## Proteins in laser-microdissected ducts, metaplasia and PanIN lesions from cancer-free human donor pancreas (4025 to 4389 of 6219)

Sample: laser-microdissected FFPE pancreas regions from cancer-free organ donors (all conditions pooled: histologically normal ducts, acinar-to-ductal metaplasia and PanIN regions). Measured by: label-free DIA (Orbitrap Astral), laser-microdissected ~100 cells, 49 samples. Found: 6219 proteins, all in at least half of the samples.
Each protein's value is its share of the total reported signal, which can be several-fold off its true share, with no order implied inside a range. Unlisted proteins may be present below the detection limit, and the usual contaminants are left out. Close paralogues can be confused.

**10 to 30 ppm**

| gene name | description |
| --- | --- |
| ABCC1 | Multidrug resistance-associated protein 1 |
| ACSL4 | Long-chain-fatty-acid--CoA ligase 4 |
| ADAM17 | Disintegrin and metalloproteinase domain-containing protein 17 |
| AGPAT1 | 1-acyl-sn-glycerol-3-phosphate acyltransferase alpha |
| AKT1 | RAC-alpha serine/threonine-protein kinase |
| ALG6 | Dolichyl pyrophosphate Man9GlcNAc2 alpha-1,3-glucosyltransferase |
| ANO6 | Anoctamin-6 |
| AOX1 | Aldehyde oxidase |
| AP1S2 | AP-1 complex subunit sigma-2 |
| AP5Z1 | AP-5 complex subunit zeta-1 |
| APOA2 | Apolipoprotein A-II |
| ARAP1 | Arf-GAP with Rho-GAP domain, ANK repeat and PH domain-containing protein 1 |
| ARB2A | Cotranscriptional regulator ARB2A |
| ARHGEF2 | Rho guanine nucleotide exchange factor 2 |
| ARHGEF28 | Rho guanine nucleotide exchange factor 28 |
| ARHGEF6 | Rho guanine nucleotide exchange factor 6 |
| ARID2 | AT-rich interactive domain-containing protein 2 |
| ARMCX2 | Armadillo repeat-containing X-linked protein 2 |
| ATP1B3 | Sodium/potassium-transporting ATPase subunit beta-3 |
| ATP2B3 | Plasma membrane calcium-transporting ATPase 3 |
| ATP7A | Copper-transporting ATPase 1 |
| ATPAF2 | ATP synthase mitochondrial F1 complex assembly factor 2 |
| AUP1 | Lipid droplet-regulating VLDL assembly factor AUP1 |
| AVIL | Advillin |
| BABAM1 | BRISC and BRCA1-A complex member 1 |
| BABAM2 | BRISC and BRCA1-A complex member 2 |
| BCL10 | B-cell lymphoma/leukemia 10 |
| BICDL2 | BICD family-like cargo adapter 2 |
| BLOC1S4 | Biogenesis of lysosome-related organelles complex 1 subunit 4 |
| BOD1L1 | Biorientation of chromosomes in cell division protein 1-like 1 |
| BORCS7 | BLOC-1-related complex subunit 7 |
| BSDC1 | BSD domain-containing protein 1 |
| BSPRY | B box and SPRY domain-containing protein |
| C1QB | Complement C1q subcomponent subunit B |
| C7 | Complement component C7 |
| C8orf33 | UPF0488 protein C8orf33 |
| C9orf78 | Splicing factor C9orf78 |
| CAMK1 | Calcium/calmodulin-dependent protein kinase type 1 |
| CAPN8 | Calpain-8 |
| CARM1 | Histone-arginine methyltransferase CARM1 |
| CASP8 | Caspase-8 |
| CC2D1B | Coiled-coil and C2 domain-containing protein 1B |
| CCDC86 | Coiled-coil domain-containing protein 86 |
| CD14 | Monocyte differentiation antigen CD14 |
| CDK2 | Cyclin-dependent kinase 2 |
| CEBPZ | CCAAT/enhancer-binding protein zeta |
| CELF1 | CUGBP Elav-like family member 1 |
| CFAP298 | Cilia- and flagella-associated protein 298 |
| CFTR | Cystic fibrosis transmembrane conductance regulator |
| CHD3 | Chromodomain-helicase-DNA-binding protein 3 |
| CHGA | Chromogranin-A |
| CHORDC1 | Cysteine and histidine-rich domain-containing protein 1 |
| CHST4 | Carbohydrate sulfotransferase 4 |
| CMPK2 | UMP-CMP kinase 2, mitochondrial |
| CMTM4 | CKLF-like MARVEL transmembrane domain-containing protein 4 |
| CNOT10 | CCR4-NOT transcription complex subunit 10 |
| CNPY4 | Protein canopy homolog 4 |
| CNTN1 | Contactin-1 |
| COIL | Coilin |
| COMMD3 | COMM domain-containing protein 3 |
| COMMD9 | COMM domain-containing protein 9 |
| CP | Ceruloplasmin |
| CPOX | Oxygen-dependent coproporphyrinogen-III oxidase, mitochondrial |
| CRACR2B | EF-hand calcium-binding domain-containing protein 4A |
| CRBN | Protein cereblon |
| CYP4V2 | Cytochrome P450 4V2 |
| DAPK3 | Death-associated protein kinase 3 |
| DDX49 | Probable ATP-dependent RNA helicase DDX49 |
| DDX52 | Probable ATP-dependent RNA helicase DDX52 |
| DGKA | Diacylglycerol kinase alpha |
| DHCR24 | Delta(24)-sterol reductase |
| DHRS11 | Dehydrogenase/reductase SDR family member 11 |
| DHRS7B | Dehydrogenase/reductase SDR family member 7B |
| DHX29 | ATP-dependent RNA helicase DHX29 |
| DHX37 | Probable ATP-dependent RNA helicase DHX37 |
| DHX40 | Probable ATP-dependent RNA helicase DHX40 |
| DHX8 | ATP-dependent RNA helicase DHX8 |
| DMD | Dystrophin |
| DNAJB12 | DnaJ homolog subfamily B member 12 |
| DNAJB6 | DnaJ homolog subfamily B member 6 |
| DNAJC2 | DnaJ homolog subfamily C member 2 |
| DNMT1 | DNA (cytosine-5)-methyltransferase 1 |
| DOCK5 | Dedicator of cytokinesis protein 5 |
| DOHH | Deoxyhypusine hydroxylase |
| DPYSL3 | Dihydropyrimidinase-related protein 3 |
| EARS2 | Nondiscriminating glutamyl-tRNA synthetase EARS2, mitochondrial |
| ECM1 | Extracellular matrix protein 1 |
| EFEMP1 | EGF-containing fibulin-like extracellular matrix protein 1 |
| EHMT1 | Histone-lysine N-methyltransferase EHMT1 |
| ELF3 | ETS-related transcription factor Elf-3 |
| ELMO2 | Engulfment and cell motility protein 2 |
| EP400 | E1A-binding protein p400 |
| EPB41L4B | Band 4.1-like protein 4B |
| ERGIC3 | Endoplasmic reticulum-Golgi intermediate compartment protein 3 |
| ERO1B | ERO1-like protein beta |
| ETV6 | Transcription factor ETV6 |
| EXD2 | Exonuclease 3'-5' domain-containing protein 2 |
| FAM120B | Constitutive coactivator of peroxisome proliferator-activated receptor gamma |
| FERMT2 | Fermitin family homolog 2 |
| FHIP2A | FHF complex subunit HOOK interacting protein 2A |
| FHIT | Bis(5'-adenosyl)-triphosphatase |
| FRYL | Protein furry homolog-like |
| FUCA2 | Plasma alpha-L-fucosidase |
| FUT2 | Galactoside alpha-(1,2)-fucosyltransferase 2 |
| GALC | Galactocerebrosidase |
| GALNS | N-acetylgalactosamine-6-sulfatase |
| GALNT5 | Polypeptide N-acetylgalactosaminyltransferase 5 |
| GDAP1 | Ganglioside-induced differentiation-associated protein 1 |
| GDPGP1 | GDP-D-glucose phosphorylase 1 |
| GPT | Alanine aminotransferase 1 |
| GPX3 | Glutathione peroxidase 3 |
| GRSF1 | G-rich sequence factor 1 |
| GSPT2 | Eukaryotic peptide chain release factor GTP-binding subunit ERF3B |
| HBS1L | HBS1-like protein |
| HIP1 | Huntingtin-interacting protein 1 |
| HNF4A | Hepatocyte nuclear factor 4-alpha |
| HPF1 | Histone PARylation factor 1 |
| HPGD | 15-hydroxyprostaglandin dehydrogenase [NAD(+)] |
| HRG | Histidine-rich glycoprotein |
| IGF1R | Insulin-like growth factor 1 receptor |
| IGSF8 | Immunoglobulin superfamily member 8 |
| IMP4 | U3 small nucleolar ribonucleoprotein protein IMP4 |
| INSR | Insulin receptor |
| INTS10 | Integrator complex subunit 10 |
| INTS2 | Integrator complex subunit 2 |
| INTS6 | Integrator complex subunit 6 |
| IQSEC1 | IQ motif and SEC7 domain-containing protein 1 |
| ITCH | E3 ubiquitin-protein ligase Itchy homolog |
| ITFG1 | T-cell immunomodulatory protein |
| ITSN2 | Intersectin-2 |
| JUND | Transcription factor JunD |
| KANK2 | KN motif and ankyrin repeat domain-containing protein 2 |
| KIF3B | Kinesin-like protein KIF3B |
| KIFBP | KIF-binding protein |
| KNG1 | Kininogen-1 |
| KRTCAP3 | Keratinocyte-associated protein 3 |
| LAGE3 | EKC/KEOPS complex subunit LAGE3 |
| LAMTOR2 | Ragulator complex protein LAMTOR2 |
| LCMT1 | Leucine carboxyl methyltransferase 1 |
| LEO1 | RNA polymerase-associated protein LEO1 |
| LFNG | Beta-1,3-N-acetylglucosaminyltransferase lunatic fringe |
| LGALS7 | Galectin-7 |
| LIMK2 | LIM domain kinase 2 |
| LIMS1 | LIM and senescent cell antigen-like-containing domain protein 1 |
| LMF1 | Lipase maturation factor 1 |
| LPCAT1 | Lysophosphatidylcholine acyltransferase 1 |
| LPIN2 | Phosphatidate phosphatase LPIN2 |
| LRSAM1 | E3 ubiquitin-protein ligase LRSAM1 |
| LSM12 | Protein LSM12 |
| LTBP1 | Latent-transforming growth factor beta-binding protein 1 |
| LTF | Lactotransferrin |
| LYAR | Cell growth-regulating nucleolar protein |
| LYSMD2 | LysM and putative peptidoglycan-binding domain-containing protein 2 |
| MAK16 | Protein MAK16 homolog |
| MAN1B1 | Endoplasmic reticulum mannosyl-oligosaccharide 1,2-alpha-mannosidase |
| MANBA | Beta-mannosidase |
| MAP1B | Microtubule-associated protein 1B |
| MAP2 | Microtubule-associated protein 2 |
| MARVELD2 | MARVEL domain-containing protein 2 |
| MBD1 | Methyl-CpG-binding domain protein 1 |
| MCMBP | Mini-chromosome maintenance complex-binding protein |
| MDC1 | Mediator of DNA damage checkpoint protein 1 |
| MEMO1 | Protein MEMO1 |
| METTL13 | eEF1A lysine and N-terminal methyltransferase |
| MGAT3 | Beta-1,4-mannosyl-glycoprotein 4-beta-N-acetylglucosaminyltransferase |
| MIB2 | E3 ubiquitin-protein ligase MIB2 |
| MICALL2 | MICAL-like protein 2 |
| MIF | Macrophage migration inhibitory factor |
| MIPEP | Mitochondrial intermediate peptidase |
| MMP7 | Matrilysin |
| MMTAG2 | Multiple myeloma tumor-associated protein 2 |
| MORC3 | MORC family CW-type zinc finger protein 3 |
| MORF4L2 | Mortality factor 4-like protein 2 |
| MPHOSPH6 | M-phase phosphoprotein 6 |
| MRPL27 | Large ribosomal subunit protein bL27m |
| MRPL28 | Large ribosomal subunit protein bL28m |
| MRPL34 | Large ribosomal subunit protein bL34m |
| MRPL48 | Large ribosomal subunit protein mL48 |
| MRPL9 | Large ribosomal subunit protein bL9m |
| MRPS10 | Small ribosomal subunit protein uS10m |
| MRPS12 | Small ribosomal subunit protein uS12m |
| MRPS14 | Small ribosomal subunit protein uS14m |
| MRPS17 | Small ribosomal subunit protein uS17m |
| MRPS18A | Large ribosomal subunit protein mL66 |
| MRPS18B | Small ribosomal subunit protein mS40 |
| MRPS25 | Small ribosomal subunit protein mS25 |
| MRPS30 | Large ribosomal subunit protein mL65 |
| MRPS35 | Small ribosomal subunit protein mS35 |
| MRPS5 | Small ribosomal subunit protein uS5m |
| MRPS9 | Small ribosomal subunit protein uS9m |
| MSLN | Mesothelin |
| MT-ND2 | NADH-ubiquinone oxidoreductase chain 2 |
| MTMR12 | Myotubularin-related protein 12 |
| MTRES1 | Mitochondrial transcription rescue factor 1 |
| MTUS1 | Microtubule-associated tumor suppressor 1 |
| MTX1 | Metaxin-1 |
| MX1 | Interferon-induced GTP-binding protein Mx1 |
| MYCBP2 | E3 ubiquitin-protein ligase MYCBP2 |
| NKRF | NF-kappa-B-repressing factor |
| NOB1 | RNA-binding protein NOB1 |
| NOC4L | Nucleolar complex protein 4 homolog |
| NOMO2 | BOS complex subunit NOMO2 |
| NPC1 | NPC intracellular cholesterol transporter 1 |
| NSD3 | Histone-lysine N-methyltransferase NSD3 |
| NTHL1 | Endonuclease III-like protein 1 |
| NUDT14 | Uridine diphosphate glucose pyrophosphatase NUDT14 |
| NUDT3 | Diphosphoinositol polyphosphate phosphohydrolase 1 |
| NUP188 | Nucleoporin NUP188 |
| OAS2 | 2'-5'-oligoadenylate synthase 2 |
| PAM | Peptidyl-glycine alpha-amidating monooxygenase |
| PANK4 | 4'-phosphopantetheine phosphatase |
| PAXBP1 | PAX3- and PAX7-binding protein 1 |
| PCDHB5 | Protocadherin beta-5 |
| PDK3 | [Pyruvate dehydrogenase (acetyl-transferring)] kinase isozyme 3, mitochondrial |
| PDLIM7 | PDZ and LIM domain protein 7 |
| PDZD8 | PDZ domain-containing protein 8 |
| PFKFB2 | 6-phosphofructo-2-kinase/fructose-2,6-bisphosphatase 2 |
| PFKFB3 | 6-phosphofructo-2-kinase/fructose-2,6-bisphosphatase 3 |
| PHAX | Phosphorylated adapter RNA export protein |
| PHC2 | Polyhomeotic-like protein 2 |
| PHF14 | PHD finger protein 14 |
| PHF6 | PHD finger protein 6 |
| PHF8 | Histone lysine demethylase PHF8 |
| PHKA2 | Phosphorylase b kinase regulatory subunit alpha, liver isoform |
| PHLDB1 | Pleckstrin homology-like domain family B member 1 |
| PHLDB2 | Pleckstrin homology-like domain family B member 2 |
| PICK1 | PRKCA-binding protein |
| PIK3R1 | Phosphatidylinositol 3-kinase regulatory subunit alpha |
| PIK3R4 | Phosphoinositide 3-kinase regulatory subunit 4 |
| PLGRKT | Plasminogen receptor (KT) |
| PLTP | Phospholipid transfer protein |
| PLXNB1 | Plexin-B1 |
| PNISR | Arginine/serine-rich protein PNISR |
| POGLUT3 | Protein O-glucosyltransferase 3 |
| POGZ | Pogo transposable element with ZNF domain |
| POLD4 | DNA polymerase delta subunit 4 |
| POLR2G | DNA-directed RNA polymerase II subunit RPB7 |
| POLR2H | DNA-directed RNA polymerases I, II, and III subunit RPABC3 |
| POLR2J/POLR2J2/POLR2J3 | DNA-directed RNA polymerase II subunit RPB11-a |
| POLR3A | DNA-directed RNA polymerase III subunit RPC1 |
| POM121C | Nuclear envelope pore membrane protein POM 121C |
| POMGNT1 | Protein O-linked-mannose beta-1,2-N-acetylglucosaminyltransferase 1 |
| POP1 | Ribonucleases P/MRP protein subunit POP1 |
| POP4 | Ribonuclease P protein subunit p29 |
| PPCDC | Phosphopantothenoylcysteine decarboxylase |
| PPFIA1 | Liprin-alpha-1 |
| PPIP5K2 | Inositol hexakisphosphate and diphosphoinositol-pentakisphosphate kinase 2 |
| PPM1F | Protein phosphatase 1F |
| PPP4R1 | Serine/threonine-protein phosphatase 4 regulatory subunit 1 |
| PPP6R1 | Serine/threonine-protein phosphatase 6 regulatory subunit 1 |
| PROS1 | Vitamin K-dependent protein S |
| PSME4 | Proteasome activator complex subunit 4 |
| PTDSS2 | Phosphatidylserine synthase 2 |
| PUM1 | Pumilio homolog 1 |
| PYCR2 | Pyrroline-5-carboxylate reductase 2 |
| Q6ZSR9 | Uncharacterized protein FLJ45252 |
| QKI | KH domain-containing RNA-binding protein QKI |
| QTRT2 | Queuine tRNA-ribosyltransferase accessory subunit 2 |
| RAB13 | Ras-related protein Rab-13 |
| RAB43 | Ras-related protein Rab-43 |
| RAB9A | Ras-related protein Rab-9A |
| RABEP1 | Rab GTPase-binding effector protein 1 |
| RABGAP1L | Rab GTPase-activating protein 1-like |
| RABGGTB | Geranylgeranyl transferase type-2 subunit beta |
| RARS2 | Probable arginine--tRNA ligase, mitochondrial |
| RBBP6 | E3 ubiquitin-protein ligase RBBP6 |
| RNF14 | E3 ubiquitin-protein ligase RNF14 |
| RPP25 | Ribonuclease P protein subunit p25 |
| RPS19BP1 | Active regulator of SIRT1 |
| RPTOR | Regulatory-associated protein of mTOR |
| RSRC1 | Serine/Arginine-related protein 53 |
| RTF2 | Replication termination factor 2 |
| RUNX1 | Runt-related transcription factor 1 |
| RWDD1 | RWD domain-containing protein 1 |
| RWDD4 | RWD domain-containing protein 4 |
| SAP30L | Histone deacetylase complex subunit SAP30L |
| SBNO1 | Protein strawberry notch homolog 1 |
| SCD5 | Stearoyl-CoA desaturase 5 |
| SCRN3 | Secernin-3 |
| SCYL2 | SCY1-like protein 2 |
| SDR39U1 | Epimerase family protein SDR39U1 |
| SENP3 | Sentrin-specific protease 3 |
| SERPINB9 | Serpin B9 |
| SERPINF1 | Pigment epithelium-derived factor |
| SFT2D3 | Vesicle transport protein SFT2C |
| SH2D3A | SH2 domain-containing protein 3A |
| SH3KBP1 | SH3 domain-containing kinase-binding protein 1 |
| SHOC2 | Leucine-rich repeat protein SHOC-2 |
| SIGMAR1 | Sigma non-opioid intracellular receptor 1 |
| SIRT3 | NAD-dependent protein deacetylase sirtuin-3, mitochondrial |
| SLAIN2 | SLAIN motif-containing protein 2 |
| SLC12A9 | Solute carrier family 12 member 9 |
| SLC25A40 | Mitochondrial glutathione transporter SLC25A40 |
| SLC30A1 | Proton-coupled zinc antiporter SLC30A1 |
| SLC7A5 | Large neutral amino acids transporter small subunit 1 |
| SLMAP | Sarcolemmal membrane-associated protein |
| SMARCC1 | SWI/SNF complex subunit SMARCC1 |
| SMPD4 | Sphingomyelin phosphodiesterase 4 |
| SMYD5 | Protein-lysine N-trimethyltransferase SMYD5 |
| SNX33 | Sorting nexin-33 |
| SPECC1 | Cytospin-B |
| SRA1 | Steroid receptor RNA activator 1 |
| STK38 | Serine/threonine-protein kinase 38 |
| STX6 | Syntaxin-6 |
| SUGP1 | SURP and G-patch domain-containing protein 1 |
| SVIL | Supervillin |
| SYNGR1 | Synaptogyrin-1 |
| SYNPO | Synaptopodin |
| SZT2 | KICSTOR complex protein SZT2 |
| TACC2 | Transforming acidic coiled-coil-containing protein 2 |
| TAF9 | Transcription initiation factor TFIID subunit 9 |
| TAMM41 | Phosphatidate cytidylyltransferase, mitochondrial |
| TASOR | Protein TASOR |
| TATDN1 | Deoxyribonuclease TATDN1 |
| TATDN3 | Deoxyribonuclease TATDN3 |
| TBCK | TBC domain-containing protein kinase-like protein |
| TCAF1 | TRPM8 channel-associated factor 1 |
| TCEAL3 | Transcription elongation factor A protein-like 3 |
| TCEAL4 | Transcription elongation factor A protein-like 4 |
| TCF25 | Ribosome quality control complex subunit TCF25 |
| TCN1 | Transcobalamin-1 |
| TENT4B | Terminal nucleotidyltransferase 4B |
| TERF2 | Telomeric repeat-binding factor 2 |
| TFCP2 | Alpha-globin transcription factor CP2 |
| THNSL1 | Threonine synthase-like 1 |
| THSD4 | Thrombospondin type-1 domain-containing protein 4 |
| TIGAR | Fructose-2,6-bisphosphatase TIGAR |
| TJAP1 | Tight junction-associated protein 1 |
| TLCD3A | TLC domain-containing protein 3A |
| TLE3 | Transducin-like enhancer protein 3 |
| TMEM115 | Transmembrane protein 115 |
| TMEM230 | Transmembrane protein 230 |
| TMF1 | TATA element modulatory factor |
| TNIK | TRAF2 and NCK-interacting protein kinase |
| TNPO2 | Transportin-2 |
| TNXB | Tenascin-X |
| TOE1 | Target of EGR1 protein 1 |
| TRAPPC2L | Trafficking protein particle complex subunit 2-like protein |
| TRAPPC8 | Trafficking protein particle complex subunit 8 |
| TSNAX | Translin-associated protein X |
| TTC33 | Tetratricopeptide repeat protein 33 |
| TUFT1 | Tuftelin |
| TUSC2 | Tumor suppressor candidate 2 |
| TXNDC11 | Thioredoxin domain-containing protein 11 |
| UBAC2 | Ubiquitin-associated domain-containing protein 2 |
| UBE2Q1 | Ubiquitin-conjugating enzyme E2 Q1 |
| UCK2 | Uridine-cytidine kinase 2 |
| UEVLD | Ubiquitin-conjugating enzyme E2 variant 3 |
| USP19 | Ubiquitin carboxyl-terminal hydrolase 19 |
| USP25 | Ubiquitin carboxyl-terminal hydrolase 25 |
| USP40 | Ubiquitin carboxyl-terminal hydrolase 40 |
| UTP6 | U3 small nucleolar RNA-associated protein 6 homolog |
| VCPIP1 | Deubiquitinating protein VCPIP1 |
| VRK3 | Serine/threonine-protein kinase VRK3 |
| WASHC2C | WASH complex subunit 2C |
| WDR44 | WD repeat-containing protein 44 |
| WIPI2 | WD repeat domain phosphoinositide-interacting protein 2 |
| XRCC4 | DNA repair protein XRCC4 |
| YTHDC2 | 3'-5' RNA helicase YTHDC2 |
| ZC3HC1 | Zinc finger C3HC-type protein 1 |
| ZFP91 | E3 ubiquitin-protein ligase ZFP91 |
| ZHX2 | Zinc fingers and homeoboxes protein 2 |
| ZMYND8 | MYND-type zinc finger-containing chromatin reader ZMYND8 |
| ZNF318 | Zinc finger protein 318 |
| ZNF622 | Cytoplasmic 60S subunit biogenesis factor ZNF622 |